PC 18:0_22:4;O

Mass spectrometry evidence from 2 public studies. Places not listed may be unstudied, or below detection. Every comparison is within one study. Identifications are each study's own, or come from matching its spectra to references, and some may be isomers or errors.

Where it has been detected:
  MDA-MB-231 cells (Homo sapiens) [1 study]

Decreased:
  human MDA-MB-231 breast cancer cells; Zeb1 knockdown vs control shRNA, DMSO, 2 h: 2.6-fold (n=3)
  human MDA-MB-231 breast cancer cells; Zeb1 knockdown vs control shRNA, 1 µM RSL3, 2 h: 2.4-fold (n=3)
  human MDA-MB-231 breast cancer cells; 1 µM compound 1 (2 h) vs DMSO: 1.7-fold (n=3)
  human MDA-MB-231 breast cancer cells; 10 µM compound 1 (2 h) vs DMSO: 1.8-fold (n=3)
  human MDA-MB-231 breast cancer cells; 1 µM compound 2 (2 h) vs DMSO: 2-fold (n=3)
  human MDA-MB-231 breast cancer cells; 3 µM compound 2 (2 h) vs DMSO: 2.2-fold (n=3)
  human MDA-MB-231 breast cancer cells; 10 µM compound 2 (2 h) vs DMSO: 1.8-fold (n=3)